PA14_64920 (Putative methyl-accepting chemotaxis protein), Pseudomonas aeruginosa [A0A0H2ZIA7]

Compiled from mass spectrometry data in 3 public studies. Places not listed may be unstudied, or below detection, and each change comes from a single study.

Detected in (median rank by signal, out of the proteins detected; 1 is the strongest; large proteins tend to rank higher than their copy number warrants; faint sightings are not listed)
• pellicle biofilm: rank 680 of 1800 (1 study)

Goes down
• Pseudomonas aeruginosa UCBPP-PA14 cells in MOPS minimal medium; nutrient-replete growth vs 48 h nitrogen starvation: 13-fold (n=4)
• Pseudomonas aeruginosa PA14 liquid cultures; 3 h vs 1 h of growth: 2.1-fold (n=4)